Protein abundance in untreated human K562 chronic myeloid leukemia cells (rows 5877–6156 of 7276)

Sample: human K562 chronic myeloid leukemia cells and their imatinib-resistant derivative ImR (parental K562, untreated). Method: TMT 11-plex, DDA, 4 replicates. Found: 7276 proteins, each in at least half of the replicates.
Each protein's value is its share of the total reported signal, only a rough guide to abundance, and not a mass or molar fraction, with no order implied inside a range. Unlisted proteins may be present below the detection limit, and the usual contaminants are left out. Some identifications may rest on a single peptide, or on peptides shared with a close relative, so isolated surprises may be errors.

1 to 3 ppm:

| gene | protein name |
| --- | --- |
| ABCB11 | Bile salt export pump |
| ABCD4 | Lysosomal cobalamin transporter ABCD4 |
| ACAP3 | Arf-GAP with coiled-coil, ANK repeat and PH domain-containing protein 3 |
| ACSS1 | Acetyl-coenzyme A synthetase 2-like, mitochondrial |
| AGO1 | Protein argonaute-1 |
| AGO3 | Protein argonaute-3 |
| AGTPBP1 | Cytosolic carboxypeptidase 1 |
| ALKBH4 | Alpha-ketoglutarate-dependent dioxygenase alkB homolog 4 |
| ALKBH8 | tRNA (carboxymethyluridine(34)-5-O)-methyltransferase ALKBH8 |
| ANPEP | Aminopeptidase N |
| AP1S1 | AP-1 complex subunit sigma-1A |
| AP1S2 | AP-1 complex subunit sigma-2 |
| AP4E1 | AP-4 complex subunit epsilon-1 |
| APBA3 | Amyloid-beta A4 precursor protein-binding family A member 3 |
| APBB1 | Amyloid beta precursor protein binding family B member 1 |
| ARSB | Arylsulfatase B |
| ATG4A | Cysteine protease ATG4A |
| ATP23 | Mitochondrial inner membrane protease ATP23 homolog |
| ATP7B | Copper-transporting ATPase 2 |
| ATPAF1 | ATP synthase mitochondrial F1 complex assembly factor 1 |
| B2M | Beta-2-microglobulin |
| B3GLCT | Beta-1,3-glucosyltransferase |
| BANP | Protein BANP |
| BCL9L | B-cell CLL/lymphoma 9-like protein |
| BLOC1S5 | Biogenesis of lysosome-related organelles complex 1 subunit 5 |
| BNIP3 | BCL2/adenovirus E1B 19 kDa protein-interacting protein 3 |
| BOLA3 | BolA-like protein 3 |
| BRCA2 | Breast cancer type 2 susceptibility protein |
| C1orf122 | Uncharacterized protein C1orf122 |
| C9orf40 | Uncharacterized protein C9orf40 |
| CARNMT1 | Carnosine N-methyltransferase |
| CBFA2T2 | Protein CBFA2T2 |
| CBLB | E3 ubiquitin-protein ligase CBL-B |
| CBR3 | Carbonyl reductase [NADPH] 3 |
| CCDC134 | Coiled-coil domain-containing protein 134 |
| CCDC82 | Coiled-coil domain-containing protein 82 |
| CD109 | CD109 antigen |
| CDKN1C | Cyclin-dependent kinase inhibitor 1C |
| CEP170P1 | Cep170-like protein |
| CFAP36 | Cilia- and flagella-associated protein 36 |
| CFAP97 | Cilia- and flagella-associated protein 97 |
| CHIA | Acidic mammalian chitinase |
| CLIC6 | Chloride intracellular channel protein 6 |
| CNOT6 | CCR4-NOT transcription complex subunit 6 |
| COA1 | Cytochrome c oxidase assembly factor 1 homolog |
| COCH | Cochlin |
| COG3 | Conserved oligomeric Golgi complex subunit 3 |
| COMMD1 | COMM domain-containing protein 1 |
| COQ5 | 2-methoxy-6-polyprenyl-1,4-benzoquinol methylase, mitochondrial |
| COX18 | Cytochrome c oxidase assembly protein COX18, mitochondrial |
| CRPPA | D-ribitol-5-phosphate cytidylyltransferase |
| CSNK1E | Casein kinase I isoform epsilon |
| CT45A10 | Cancer/testis antigen family 45 member A10 |
| DGKQ | Diacylglycerol kinase theta |
| DHRS1 | Dehydrogenase/reductase SDR family member 1 |
| DHRS3 | Short-chain dehydrogenase/reductase 3 |
| DLG5 | Disks large homolog 5 |
| DMBT1 | Scavenger receptor cysteine-rich domain-containing protein DMBT1 |
| DNAJB2 | DnaJ homolog subfamily B member 2 |
| DNAJC17 | DnaJ homolog subfamily C member 17 |
| DNLZ | DNL-type zinc finger protein |
| DTWD1 | tRNA-uridine aminocarboxypropyltransferase 1 |
| DUSP9 | Dual specificity protein phosphatase 9 |
| DVL3 | Segment polarity protein dishevelled homolog DVL-3 |
| DYNLL1 | Dynein light chain 1, cytoplasmic |
| DYNLL2 | Dynein light chain 2, cytoplasmic |
| EHHADH | Peroxisomal bifunctional enzyme |
| ELF2 | ETS-related transcription factor Elf-2 |
| ELMO1 | Engulfment and cell motility protein 1 |
| EPB41L5 | Band 4.1-like protein 5 |
| FAM117A | Protein FAM117A |
| FAM118B | Protein FAM118B |
| FBRS | Probable fibrosin-1 |
| FBXO46 | F-box only protein 46 |
| FERRY3 | Ferry endosomal RAB5 effector complex subunit 3 |
| FIS1 | Mitochondrial fission 1 protein |
| FKBPL | FK506-binding protein-like |
| FMOD | Fibromodulin |
| FOXRED2 | FAD-dependent oxidoreductase domain-containing protein 2 |
| FUT11 | GDP-fucose protein O-fucosyltransferase 4 |
| FZR1 | Fizzy-related protein homolog |
| GAB3 | GRB2-associated-binding protein 3 |
| GAGE5 | G antigen 5 |
| GAPDHS | Glyceraldehyde-3-phosphate dehydrogenase, testis-specific |
| GEMIN2 | Gem-associated protein 2 |
| GGT1 | Glutathione hydrolase 1 proenzyme |
| GLB1L2 | Beta-galactosidase-1-like protein 2 |
| GLCE | D-glucuronyl C5-epimerase |
| GMFB | Glia maturation factor beta |
| GNA11 | Guanine nucleotide-binding protein subunit alpha-11 |
| GOLGA8CP | Golgin subfamily A member 8C |
| GOLM2 | Protein GOLM2 |
| GPBP1L1 | Vasculin-like protein 1 |
| GPR108 | Protein GPR108 |
| GRPEL2 | GrpE protein homolog 2, mitochondrial |
| GTF3C6 | General transcription factor 3C polypeptide 6 |
| HAUS5 | HAUS augmin-like complex subunit 5 |
| HELB | DNA helicase B |
| HIF1AN | Hypoxia-inducible factor 1-alpha inhibitor |
| HIGD2A | HIG1 domain family member 2A, mitochondrial |
| HLA-B | HLA class I histocompatibility antigen, B alpha chain |
| HMGCR | 3-hydroxy-3-methylglutaryl-coenzyme A reductase |
| HOMEZ | Homeobox and leucine zipper protein Homez |
| HPS3 | BLOC-2 complex member HPS3 |
| HPS6 | BLOC-2 complex member HPS6 |
| ICAM4 | Intercellular adhesion molecule 4 |
| IFRD1 | Interferon-related developmental regulator 1 |
| IL13RA2 | Interleukin-13 receptor subunit alpha-2 |
| IL18R1 | Interleukin-18 receptor 1 |
| IL6ST | Interleukin-6 receptor subunit beta |
| IMP3 | U3 small nucleolar ribonucleoprotein protein IMP3 |
| ING1 | Inhibitor of growth protein 1 |
| IP6K1 | Inositol hexakisphosphate kinase 1 |
| ITSN1 | Intersectin-1 |
| JAK1 | Tyrosine-protein kinase JAK1 |
| KAT2A | Histone acetyltransferase KAT2A |
| KHNYN | Protein KHNYN |
| KIF3A | Kinesin-like protein KIF3A |
| KIFC3 | Kinesin-like protein KIFC3 |
| KLHDC8B | Kelch domain-containing protein 8B |
| L1RE1 | LINE-1 retrotransposable element ORF1 protein |
| L3MBTL2 | Lethal(3)malignant brain tumor-like protein 2 |
| LEPROT | Leptin receptor gene-related protein |
| LGALS3BP | Galectin-3-binding protein |
| LRP1 | Prolow-density lipoprotein receptor-related protein 1 |
| LRP10 | Low-density lipoprotein receptor-related protein 10 |
| MAP3K1 | Mitogen-activated protein kinase kinase kinase 1 |
| MAST2 | Microtubule-associated serine/threonine-protein kinase 2 |
| MCOLN1 | Mucolipin-1 |
| MCRIP1 | Mapk-regulated corepressor-interacting protein 1 |
| MED18 | Mediator of RNA polymerase II transcription subunit 18 |
| MED19 | Mediator of RNA polymerase II transcription subunit 19 |
| MED8 | Mediator of RNA polymerase II transcription subunit 8 |
| METAP1D | Methionine aminopeptidase 1D, mitochondrial |
| MEX3D | RNA-binding protein MEX3D |
| MIER3 | Mesoderm induction early response protein 3 |
| MINDY4 | Probable ubiquitin carboxyl-terminal hydrolase MINDY-4 |
| MINK1 | Misshapen-like kinase 1 |
| MIX23 | Protein MIX23 |
| MLKL | Mixed lineage kinase domain-like protein |
| MLX | Max-like protein X |
| MLYCD | Malonyl-CoA decarboxylase, mitochondrial |
| MND1 | Meiotic nuclear division protein 1 homolog |
| MPZL1 | Myelin protein zero-like protein 1 |
| MRC2 | C-type mannose receptor 2 |
| MRPL12 | Large ribosomal subunit protein bL12m |
| MT-ND1 | NADH-ubiquinone oxidoreductase chain 1 |
| MTA3 | Metastasis-associated protein MTA3 |
| MXRA8 | Matrix remodeling-associated protein 8 |
| MYD88 | Myeloid differentiation primary response protein MyD88 |
| NAB1 | NGFI-A-binding protein 1 |
| NDUFA6 | NADH dehydrogenase [ubiquinone] 1 alpha subcomplex subunit 6 |
| NFKBIE | NF-kappa-B inhibitor epsilon |
| NHLRC3 | NHL repeat-containing protein 3 |
| NIPA1 | Magnesium transporter NIPA1 |
| NMT2 | Glycylpeptide N-tetradecanoyltransferase 2 |
| NPAT | Protein NPAT |
| NPRL3 | GATOR1 complex protein NPRL3 |
| NR1H2 | Oxysterols receptor LXR-beta |
| NUDT18 | 8-oxo-dGDP phosphatase NUDT18 |
| NUS1 | Dehydrodolichyl diphosphate synthase complex subunit NUS1 |
| PCBD1 | Pterin-4-alpha-carbinolamine dehydratase |
| PCGF5 | Polycomb group RING finger protein 5 |
| PDP1 | [Pyruvate dehydrogenase [acetyl-transferring]]-phosphatase 1, mitochondrial |
| PECR | Peroxisomal trans-2-enoyl-CoA reductase |
| PFDN4 | Prefoldin subunit 4 |
| PFDN5 | Prefoldin subunit 5 |
| PGK2 | Phosphoglycerate kinase 2 |
| PHKG2 | Phosphorylase b kinase gamma catalytic chain, liver/testis isoform |
| PIP4P1 | Type 1 phosphatidylinositol 4,5-bisphosphate 4-phosphatase |
| PLPP6 | Polyisoprenoid diphosphate/phosphate phosphohydrolase PLPP6 |
| PLPPR3 | Phospholipid phosphatase-related protein type 3 |
| PLSCR3 | Phospholipid scramblase 3 |
| PMM1 | Phosphomannomutase 1 |
| PMS2P11 | Putative postmeiotic segregation increased 2-like protein 11 |
| PNMA8A | Paraneoplastic antigen-like protein 8A |
| PNPLA4 | Patatin-like phospholipase domain-containing protein 4 |
| POFUT2 | GDP-fucose protein O-fucosyltransferase 2 |
| POLG2 | DNA polymerase subunit gamma-2 |
| POLR3F | DNA-directed RNA polymerase III subunit RPC6 |
| POLR3G | DNA-directed RNA polymerase III subunit RPC7 |
| POMGNT1 | Protein O-linked-mannose beta-1,2-N-acetylglucosaminyltransferase 1 |
| POMP | Proteasome maturation protein |
| POP7 | Ribonuclease P protein subunit p20 |
| POTEJ | POTE ankyrin domain family member J |
| PPM1E | Protein phosphatase 1E |
| PRR14L | Protein PRR14L |
| PSMG4 | Proteasome assembly chaperone 4 |
| PTOV1 | Prostate tumor-overexpressed gene 1 protein |
| PTPN18 | Tyrosine-protein phosphatase non-receptor type 18 |
| PTPN6 | Tyrosine-protein phosphatase non-receptor type 6 |
| PTPN9 | Tyrosine-protein phosphatase non-receptor type 9 |
| RAB6D | Ras-related protein Rab-6D |
| RASGRP2 | RAS guanyl-releasing protein 2 |
| RCHY1 | RING finger and CHY zinc finger domain-containing protein 1 |
| RECQL4 | ATP-dependent DNA helicase Q4 |
| RENBP | N-acylglucosamine 2-epimerase |
| RGP1 | RAB6A-GEF complex partner protein 2 |
| RGS10 | Regulator of G-protein signaling 10 |
| RHBDD2 | Rhomboid domain-containing protein 2 |
| RIC8B | Chaperone Ric-8B |
| RIN1 | Ras and Rab interactor 1 |
| RIPOR1 | Rho family-interacting cell polarization regulator 1 |
| RMI1 | RecQ-mediated genome instability protein 1 |
| ROR2 | Tyrosine-protein kinase transmembrane receptor ROR2 |
| RPP14 | Ribonuclease P protein subunit p14 |
| RPP25L | Ribonuclease P protein subunit p25-like protein |
| RRN3 | RNA polymerase I-specific transcription initiation factor RRN3 |
| RTN2 | Reticulon-2 |
| RUBCN | Run domain Beclin-1-interacting and cysteine-rich domain-containing protein |
| RUFY3 | Protein RUFY3 |
| S100A4 | Protein S100-A4 |
| SCYL3 | Protein-associating with the carboxyl-terminal domain of ezrin |
| SDHD | Succinate dehydrogenase [ubiquinone] cytochrome b small subunit, mitochondrial |
| SEMA7A | Semaphorin-7A |
| SENP5 | Sentrin-specific protease 5 |
| SFXN2 | Sideroflexin-2 |
| SHQ1 | Protein SHQ1 homolog |
| SIK3 | Serine/threonine-protein kinase SIK3 |
| SLC17A5 | Sialin |
| SLC25A37 | Mitoferrin-1 |
| SLC26A6 | Solute carrier family 26 member 6 |
| SLC35B3 | Adenosine 3'-phospho 5'-phosphosulfate transporter 2 |
| SLC4A1 | Band 3 anion transport protein |
| SLC66A1 | Lysosomal amino acid transporter 1 homolog |
| SLFN14 | Protein SLFN14 |
| SPATS2 | Spermatogenesis-associated serine-rich protein 2 |
| SPC24 | Kinetochore protein Spc24 |
| SPICE1 | Spindle and centriole-associated protein 1 |
| SPINDOC | Spindlin interactor and repressor of chromatin-binding protein |
| SPRY4 | Protein sprouty homolog 4 |
| STX16 | Syntaxin-16 |
| STXBP4 | Syntaxin-binding protein 4 |
| SUCO | SUN domain-containing ossification factor |
| TAF8 | Transcription initiation factor TFIID subunit 8 |
| TAP2 | Antigen peptide transporter 2 |
| TCP11L1 | T-complex protein 11-like protein 1 |
| TIMM29 | Mitochondrial import inner membrane translocase subunit Tim29 |
| TIMM8A | Mitochondrial import inner membrane translocase subunit Tim8 A |
| TM2D3 | TM2 domain-containing protein 3 |
| TM7SF2 | Delta(14)-sterol reductase TM7SF2 |
| TMEM168 | Transmembrane protein 168 |
| TMEM181 | Transmembrane protein 181 |
| TMEM208 | Transmembrane protein 208 |
| TMEM68 | DGAT1/2-independent enzyme synthesizing storage lipids |
| TNRC18 | Trinucleotide repeat-containing gene 18 protein |
| TOM1L2 | TOM1-like protein 2 |
| TP53INP1 | Tumor protein p53-inducible nuclear protein 1 |
| TRADD | Tumor necrosis factor receptor type 1-associated DEATH domain protein |
| TRIM14 | Tripartite motif-containing protein 14 |
| TSPAN4 | Tetraspanin-4 |
| TTC17 | Tetratricopeptide repeat protein 17 |
| UBE2E2 | Ubiquitin-conjugating enzyme E2 E2 |
| UBIAD1 | UbiA prenyltransferase domain-containing protein 1 |
| UHRF2 | E3 ubiquitin-protein ligase UHRF2 |
| UQCRB | Cytochrome b-c1 complex subunit 7 |
| URGCP | Up-regulator of cell proliferation |
| USE1 | Vesicle transport protein USE1 |
| UVRAG | UV radiation resistance-associated gene protein |
| VNN2 | Pantetheine hydrolase VNN2 |
| VPS37A | Vacuolar protein sorting-associated protein 37A |
| WDR20 | WD repeat-containing protein 20 |
| WDR45 | WD repeat domain phosphoinositide-interacting protein 4 |
| WWOX | WW domain-containing oxidoreductase |
| XXYLT1 | Xyloside xylosyltransferase 1 |
| ZBTB14 | Zinc finger and BTB domain-containing protein 14 |
| ZBTB17 | Zinc finger and BTB domain-containing protein 17 |
| ZBTB38 | Zinc finger and BTB domain-containing protein 38 |
| ZBTB40 | Zinc finger and BTB domain-containing protein 40 |
| ZC3H12A | Endoribonuclease ZC3H12A |
| ZMYND11 | Zinc finger MYND domain-containing protein 11 |
| ZNF101 | Zinc finger protein 101 |
| ZNF280C | Zinc finger protein 280C |
| ZNF324 | Zinc finger protein 324A |
| ZNF408 | Zinc finger protein 408 |
| ZNF460 | Zinc finger protein 460 |
| ZNF511 | Zinc finger protein 511 |
| ZNF92 | Zinc finger protein 92 |
| ZNG1B | Zinc-regulated GTPase metalloprotein activator 1B |
| ZNRF2 | E3 ubiquitin-protein ligase ZNRF2 |